== Rattus norvegicus Igsf21 (Immunoglobulin superfamily member 21) ==

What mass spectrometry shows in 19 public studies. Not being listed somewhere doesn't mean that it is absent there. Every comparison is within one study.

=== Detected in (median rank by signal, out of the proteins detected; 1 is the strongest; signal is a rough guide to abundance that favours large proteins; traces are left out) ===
medial prefrontal cortex — rank 1400 of 4500 (1 study)
cerebral cortex — rank 1300 of 3900 (1 study)
brain — rank 1400 of 3300 (5 studies, 1400 to 1900)
cortical neurons — rank 1900 of 4700 (1 study)
nucleus accumbens — rank 2400 of 5900 (2 studies, 2100 to 2700)
medial amygdala — rank 2100 of 4500 (1 study)
hippocampus — rank 2400 of 5600 (5 studies, 2100 to 3100)
neocortex — rank 2100 of 3300 (1 study)
frontal cortex — rank 2800 of 5800 (2 studies, 2700 to 3000)
lateral septum — rank 2300 of 3800 (1 study)
cerebellum molecular layer — rank 3100 of 5100 (1 study)

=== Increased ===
left brain hemisphere of postnatal day 7 Wistar rat pups; hypoxia-ischemia with placebo vs sham surgery: 1.9× (n=12)
right brain hemisphere of postnatal day 7 Wistar rat pups; hypoxia-ischemia with placebo vs sham surgery: 2.5× (n=12)
hippocampus of 8.5-month-old male rats; NHE6 knockout vs wild type: 1.6× (n=7)

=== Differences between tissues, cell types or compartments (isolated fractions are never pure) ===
Rattus norvegicus; liver vs brain: quantified only in brain (n=8, technical repeats)